Vipas39 – Spermatogenesis-defective protein 39 homolog in Mus musculus

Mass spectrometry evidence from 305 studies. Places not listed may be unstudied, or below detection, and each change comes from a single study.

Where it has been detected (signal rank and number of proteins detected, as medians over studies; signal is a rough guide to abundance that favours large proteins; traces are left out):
- midbrain  no. 1300 of 5100 (1 study)
- nucleus accumbens  no. 1500 of 5400 (1 study)
- liver sinusoidal endothelial cells  no. 1700 of 6500 (1 study)
- B16-F10 cells  no. 1900 of 7400 (1 study)
- heart left ventricle  no. 1800 of 5100 (1 study)
- mini-oocytes  no. 1900 of 6000 (1 study)
- full-grown oocytes  no. 1600 of 3800 (2 studies, 1500 to 1700)
- frontal cortex  no. 2000 of 5400 (2 studies, 2000 to 2100)
- immortalized macrophages  no. 1900 of 4900 (1 study)
- podocytes  no. 2400 of 7400 (1 study)
- late 2-cell embryo  no. 2000 of 5200 (2 studies, 1500 to 2600)
- inhibitory forebrain neurons  no. 1700 of 3800 (1 study)
- immortalized bone marrow-derived macrophages  no. 2100 of 5700 (2 studies, 1500 to 2800)
- cerebellum  no. 2300 of 6600 (5 studies, 1800 to 3500)
- hippocampal neurons  no. 2500 of 7300 (2 studies, 2400 to 2500)
- IMG microglial cells  no. 2500 of 7700 (2 studies, 2300 to 2800)
- thalamus  no. 2700 of 8800 (1 study)
- C2C12 cells  no. 2500 of 7200 (1 study)
- subcutaneous white adipose tissue  no. 2400 of 6900 (2 studies, 580 to 4300)
- lung neutrophils  no. 1900 of 4200 (1 study)
- olfactory bulb  no. 2100 of 5200 (2 studies, 2100 to 2200)
- late 1-cell embryo  no. 2200 of 5200 (2 studies, 1800 to 2500)
- oocytes  no. 1800 of 3600 (3 studies, 940 to 2100)
- bone marrow inflammatory monocytes  no. 2400 of 6700 (1 study)
- prefrontal cortex  no. 2400 of 6200 (3 studies, 2200 to 2900)
- striatum  no. 2400 of 6100 (6 studies, 1300 to 3400)
- MH22a cells  no. 2500 of 6300 (1 study)
- forearm bone  no. 2500 of 6400 (1 study)
- MII oocytes  no. 2300 of 5200 (2 studies, 1900 to 2600)
- ML-1 cells  no. 2600 of 7000 (1 study)
- MIN6 cells  no. 2400 of 5600 (2 studies, 1700 to 3100)
- brain  no. 2400 of 6000 (27 studies, middle half 2200 to 3200)
- glomeruli  no. 3100 of 9700 (1 study)
- naive CD4+ T cells  no. 2100 of 4200 (2 studies, 2000 to 2200)
- embryonic cerebral cortex  no. 2500 of 6200 (2 studies, 1800 to 3200)
- forebrain  no. 2800 of 7600 (1 study)
- activated B cells  no. 2800 of 7800 (2 studies, 2700 to 3000)
- spinal cord stem cell cultures  no. 2300 of 4900 (1 study)
- macrophages  no. 2400 of 5500 (2 studies, 1900 to 2800)
- round spermatids  no. 2700 of 7000 (1 study)
- femur  no. 2600 of 6200 (1 study)
- calvaria  no. 2200 of 4600 (1 study)
- pancreatic islets  no. 2800 of 7200 (4 studies, 1900 to 3200)
- blood progenitor cells  no. 3000 of 8300 (1 study)
- brain endothelial cells  no. 2800 of 7200 (1 study)
- pelvis  no. 2600 of 6100 (1 study)
- cerebral cortex  no. 2700 of 6500 (10 studies, middle half 2200 to 3100)
- hypothalamus  no. 2700 of 6300 (5 studies, 1900 to 3100)
- spinal cord neural stem cells  no. 2500 of 5400 (1 study)
- oocytes and preimplantation embryos  no. 1700 of 2600 (1 study)
- mast cells  no. 2800 of 6600 (1 study)
- activated splenocytes  no. 2400 of 5000 (1 study)
- Th17 cells  no. 2700 of 6000 (1 study)
- dentate gyrus granule cell layer  no. 2100 of 3700 (1 study)
- primary neurons  no. 3400 of 9200 (1 study)
- spleen B cells  no. 2700 of 5900 (2 studies)
- bone marrow-derived macrophages  no. 2800 of 6300 (6 studies, 2300 to 3200)
- reticulocytes  no. 1800 of 2700 (1 study)
- cultured hippocampal neurons  no. 2400 of 4400 (1 study)
- spleen  no. 3200 of 8200 (6 studies, 2100 to 4600)
- lymph node T cells  no. 3000 of 7000 (1 study)
- B cells  no. 3000 of 6800 (2 studies, 2700 to 3200)
- colon epithelial cells  no. 3100 of 7300 (2 studies, 2900 to 3300)
- activated CD4+ T cells  no. 2500 of 4800 (1 study)
- CD4+ T cells  no. 3100 of 7100 (5 studies, 2400 to 4700)
- Hoxb8-derived macrophages  no. 2700 of 5100 (2 studies, 2600 to 2700)
- spermatogonia  no. 2900 of 5900 (2 studies, 2800 to 3000)
- retina  no. 3200 of 7300 (3 studies, 2800 to 5100)
- thoracic aorta  no. 3400 of 7900 (1 study)
- lung adenocarcinoma cells  no. 2900 of 5500 (1 study)
- fibroblasts  no. 3400 of 7900 (1 study)
- hippocampal CA pyramidal cell layer  no. 2400 of 3800 (1 study)
- Th2 cells  no. 3300 of 7200 (2 studies, 3100 to 3500)
- CGR8 cells  no. 3000 of 6000 (1 study)
- spermatocytes  no. 3300 of 7000 (1 study)
- skin fibroblasts  no. 2900 of 5400 (1 study)
- cortical astrocytes  no. 3200 of 6500 (1 study)
- natural killer cells  no. 2700 of 4600 (2 studies, 2400 to 2900)
- hippocampus  no. 2800 of 5100 (24 studies, middle half 2100 to 3000)
- cortical neurons (Mus musculus with West Nile virus)  no. 2800 of 4800 (1 study)
- kidney  no. 3300 of 6600 (12 studies, middle half 3000 to 4200)
- paw skin  no. 3300 of 6900 (2 studies, 3000 to 3700)
- neural retina  no. 2900 of 5300 (1 study)
- corpus callosum  no. 2900 of 5100 (2 studies, 2100 to 3700)
- microglia  no. 3200 of 6300 (7 studies, 2700 to 4400)
- bone marrow neutrophils  no. 2500 of 3800 (2 studies, 2300 to 2700)
- cortical neurons  no. 3200 of 6000 (5 studies, 2600 to 4100)
- NSC-34 cells  no. 3200 of 6300 (1 study)
- heart  no. 3000 of 5300 (2 studies, 2500 to 3400)
- gastric epithelial cells  no. 2700 of 4400 (1 study)
- naive CD8+ T cells  no. 2700 of 4300 (1 study)
- lung fibroblasts  no. 3500 of 7100 (1 study)
- testis  no. 3500 of 7200 (5 studies, 2400 to 3800)
- astrocytes  no. 3500 of 6800 (2 studies, 3100 to 3900)
- colon  no. 3800 of 8200 (4 studies, 2800 to 4400)
- blood myeloid cells  no. 3300 of 6000 (1 study)
- tenocytes  no. 3300 of 6200 (1 study)
- E0771 cells  no. 3300 of 6000 (1 study)
- pancreatic cancer organoids  no. 3100 of 5100 (1 study)
- sperm  no. 2800 of 4200 (1 study)
- RAW264.7 cells  no. 3400 of 6200 (1 study)
- embryonic stem cells  no. 3600 of 6800 (9 studies, middle half 3000 to 3900)
- pluripotent stem cells  no. 3600 of 7000 (1 study)
- N9 microglia  no. 3400 of 6300 (1 study)
- B16 cells  no. 3200 of 5600 (1 study)
- preosteoclasts  no. 3300 of 5600 (1 study)
- spinal cord macrophages  no. 4000 of 8400 (1 study)
- cardiomyocytes  no. 3300 of 5800 (2 studies, 2900 to 3800)
- cultured microglia  no. 3700 of 7000 (1 study)
- BV-2 cells  no. 3500 of 6200 (3 studies, 2500 to 3600)
- jejunum  no. 3900 of 7600 (2 studies, 2400 to 5400)
- BMA3.1A7 cells  no. 3300 of 5500 (1 study)
- blastocyst  no. 3200 of 5100 (2 studies, 2800 to 3600)
- AML cells  no. 3400 of 5600 (1 study)
- embryo head  no. 3900 of 7400 (1 study)
- dorsal root ganglion  no. 4300 of 8800 (2 studies, 3900 to 4700)
- posterior presomitic mesoderm  no. 4000 of 7400 (1 study)
- Ba/F3 cells  no. 3500 of 5700 (1 study)
- iKras PDAC cells  no. 3300 of 5100 (1 study)
- aorta  no. 3200 of 4800 (1 study)
- liver  no. 4000 of 7300 (14 studies, middle half 3600 to 4700)
- dentate gyrus  no. 3200 of 4700 (1 study)
- soleus muscle  no. 3300 of 4800 (1 study)
- CD8+ T cells  no. 3900 of 6800 (9 studies, middle half 3500 to 4400)
- splenic red pulp macrophages  no. 3800 of 6400 (1 study)
- bEnd.3 cells  no. 3500 of 5300 (2 studies)
- thymus  no. 4300 of 7900 (2 studies, 4000 to 4500)
- pancreas  no. 4100 of 7400 (2 studies, 3800 to 4400)
- T cells  no. 4000 of 6800 (2 studies, 3400 to 4500)
- peritoneal macrophages  no. 4000 of 6800 (1 study)
- hematopoietic progenitor cells  no. 3900 of 6600 (1 study)
- muscle stem cells  no. 4000 of 6900 (1 study)
- anterior presomitic mesoderm  no. 4300 of 7500 (1 study)
- Neuro-2a cells  no. 4200 of 7200 (2 studies, 3500 to 4900)
- sciatic nerve  no. 4200 of 7100 (2 studies, 3900 to 4400)
- proximal colon  no. 3800 of 5900 (1 study)
- gonadal white adipocytes  no. 4400 of 7600 (1 study)
- MutuDC cells  no. 4100 of 6400 (1 study)
- kidney tubules  no. 4000 of 6100 (2 studies, 3500 to 4400)
- somites  no. 4400 of 7500 (1 study)
- cytotoxic T cells  no. 4200 of 6700 (4 studies, 3200 to 4600)
- lung tumor  no. 3800 of 5500 (1 study)
- J774A.1 cells  no. 4000 of 5900 (1 study)
- lung  no. 4500 of 7400 (8 studies, middle half 3600 to 4900)
- embryonic fibroblasts  no. 4600 of 7700 (5 studies, 3300 to 4900)
- distal colon  no. 4100 of 6000 (1 study)
- stomach  no. 4700 of 8000 (2 studies, 4200 to 5300)
- γδT17 cells  no. 4100 of 6100 (1 study)
- glomerulus  no. 4200 of 6300 (3 studies, 4100 to 4400)
- small intestine  no. 4400 of 6900 (1 study)
- brown adipose tissue  no. 4500 of 7000 (2 studies, 3700 to 5400)
- ileum  no. 4200 of 6100 (1 study)
- intestine  no. 4800 of 7800 (2 studies, 4400 to 5300)
- NIH-3T3 cells  no. 4500 of 6800 (2 studies, 4500 to 4600)
- epididymal white adipose tissue  no. 4500 of 6700 (2 studies, 4200 to 4800)
- pancreatic cancer cells  no. 4900 of 7100 (1 study)
- visceral adipose tissue  no. 5400 of 8700 (1 study)
- subcutaneous adipose tissue  no. 5500 of 8700 (1 study)
- Hepa 1-6 cells  no. 5300 of 7800 (1 study)
- kidney glomerulus  no. 6100 of 8800 (1 study)

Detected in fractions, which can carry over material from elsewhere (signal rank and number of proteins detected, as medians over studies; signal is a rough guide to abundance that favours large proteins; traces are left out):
- brain microvessels, microvascular fragments  no. 2400 of 9100 (1 study)

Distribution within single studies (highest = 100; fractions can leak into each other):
- BV-2 cells 100, cultured microglia 65, microglia 41
- brain 100, kidney 64, liver 56
- dorsal spinal cord 100, paw skin 75, dorsal root ganglion 52, sciatic nerve 31
- fractions of neural stem cells: whole 100, cytosol 72, nucleus 41

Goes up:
- day 3 vs day 0 of reprogramming, CYLD-deficient, in mouse embryonic fibroblasts and early iPSC colonies during reprogramming with Yamanaka factors: 1.6x (n=3)
- advanced NASH (fibrotic) vs normal, in liver of mice: 1.9x (n=8)
- hepatocyte-specific Atg7 knockout vs control, in cytoplasmic fraction of livers from 3-month-old C57BL/6 mice: 2.1x
- postnatal day 5 vs day 2, in oocytes isolated from mouse ovaries: 1.9x (n=6)
- 4 weeks vs 1 week of age, in spleen of C57BL/6J mice: 1.8x (n=10)

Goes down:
- blastocyst vs full-grown oocyte, in blastocysts from C57BL/6J female x PWK/PhJ male mice, cultured in vitro from 8-cell embryos vs full-grown oocytes of C57BL/6J female mice: 3.4x (n=2)
- wild-type C. rodentium-attached cells (6 dpi) vs uninfected, in EpCAM+ colonic epithelial cells sorted from distal colon of C57BL/6 mice: 1.8x (n=3)
- CRM12 C. rodentium-attached cells (6 dpi) vs uninfected, in EpCAM+ colonic epithelial cells sorted from distal colon of C57BL/6 mice: 1.8x (n=3)
- CYLD-deficient vs wild-type, day 3 of reprogramming, in mouse embryonic fibroblasts and early iPSC colonies during reprogramming with Yamanaka factors: 1.8x (n=3)
- CYLD-deficient vs wild-type, day 4 of reprogramming, in mouse embryonic fibroblasts and early iPSC colonies during reprogramming with Yamanaka factors: 2.4x (n=3)
- Clpp knockout plus Lonp1 knockdown vs control, in immortalized mouse embryonic fibroblasts: quantified only in control (n=3)
- LPS (6 h) vs untreated, in MARCKS knockout cells, in immortalized mouse macrophages with CRISPR MARCKS knockout: 1.9x (n=3)
- LPS (24 h) vs untreated, in MARCKS knockout cells, in immortalized mouse macrophages with CRISPR MARCKS knockout: 1.8x (n=3)
- 24 h 2D culture of primary hepatocytes vs whole liver, in primary hepatocytes isolated from liver of adult male C57BL/6NTac mice and 2D-cultured vs liver of adult male C57BL/6NTac mice: quantified only in Liver (n=8)

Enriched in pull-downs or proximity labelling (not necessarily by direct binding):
- astrocyte TurboID pull-down vs tdTomato control pull-down, both LPS-injected, in streptavidin pull-downs of biotinylated proteins from cortex of adult mice with astrocyte-specific AAV expression: 4.2x (n=3)
- anti-Menin pull-down vs control IgG pull-down, in cerebral cortex of E18.5 mouse embryos: quantified only in Menin IP (n=2)
- TGOLN BioID pull-down vs luciferase BioID control, in BioID streptavidin pull-downs from cultured mouse cortical neurons: 2.4x (n=3)

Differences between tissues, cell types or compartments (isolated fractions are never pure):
- dorsal spinal cord vs dorsal root ganglia, in Mus musculus: 1.9x higher (n=6)
- kidney vs brain, in Mus musculus: 1.6x lower (n=2)
- kidney vs liver, ZT7, in Mus musculus nuclear extract: 2.1x higher (n=3)
- kidney vs liver, ZT10, in Mus musculus nuclear extract: 2.6x higher (n=3)
- liver vs brain, in Mus musculus: 1.8x lower (n=2)
- nucleus vs whole cell input, in mouse neural stem cells: 2.3x lower (n=4)
- nucleus vs cytosol, in mouse neural stem cells: 1.8x lower (n=4)
- pDC vs cDC1, in Mus musculus: 1.9x higher (n=4)

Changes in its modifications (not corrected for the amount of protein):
- S103 phosphorylation (Q8BGQ1): etoposide (0.5 µM, 4 h) vs untreated, in mouse embryonic stem cells grown in SILAC medium: 1.9x higher (n=2)
- S119 phosphorylation (Q8BGQ1): chronic insulin vs untreated, both insulin-stimulated, in mouse 3T3-L1 adipocytes differentiated in culture: 1.7x lower (n=4)
- S119 phosphorylation (Q8BGQ1): antimycin A vs untreated, both insulin-stimulated, in mouse 3T3-L1 adipocytes differentiated in culture: 2.4x higher (n=4)
- S119 phosphorylation (Q8BGQ1): dexamethasone vs untreated, both unstimulated, in mouse 3T3-L1 adipocytes differentiated in culture: 2.4x higher (n=4)
- S119 phosphorylation (Q8BGQ1): antimycin A vs untreated, both unstimulated, in mouse 3T3-L1 adipocytes differentiated in culture: 3.2x higher (n=4)
- S119 phosphorylation (Q8BGQ1): JAK2 V617F vs wild-type JAK2, both untreated, in mouse Ba/F3 pro-B cells expressing JAK2: 2.3x lower (n=4)
- S119 phosphorylation (Q8BGQ1): quizartinib (24 h) vs untreated, in mouse Ba/F3 cells expressing FLT3-ITD with the insertion in the juxtamembrane domain: 2.1x higher (n=4)
- S119 phosphorylation (Q8BGQ1): 450 mOsm/l medium vs 350 mOsm/l control, both at 37 °C, in quiescent primary lung fibroblasts from mice, grown to confluence in culture: 1.6x higher (n=2)
- S119 phosphorylation (Q8BGQ1): BVD-523 vs no inhibitor, Erk1 R84S, day 3, in mouse NIH3T3 cell clones stably expressing human Erk1: 2.3x lower (n=3)
- S119+S122 phosphorylation (Q8BGQ1): TrkC D240A;D242A knock-in vs wild type, in cortex of 4-6 week-old mice: 1.3x higher (n=4)
- S122 phosphorylation (Q8BGQ1): Ybx1 shRNA knockdown vs non-targeting shRNA, in mouse Ba/F3 pro-B cells expressing JAK2 V617F: 2.6x higher (n=4)
- S122 phosphorylation (Q8BGQ1): 30 min of epiblast-like cell induction vs untreated, in mouse embryonic stem cells (E14TG2a) differentiated towards epiblast-like cells: 8.8x lower (n=4)
- S122 phosphorylation (Q8BGQ1): 450 mOsm/l medium vs 350 mOsm/l control, both at 37 °C, in quiescent primary lung fibroblasts from mice, grown to confluence in culture: 1.8x higher (n=2)
- T21 phosphorylation (Q8BGQ1): TrkC D240A;D242A knock-in vs wild type, in cortex of 4-6 week-old mice: 1.6x higher (n=4)
- T21 phosphorylation (Q8BGQ1): high KCl (56 mM, 5 min) vs low KCl (5.6 mM, 5 min), in cultured hippocampal neurons from mouse embryos (DIV21): 1.8x higher (n=4)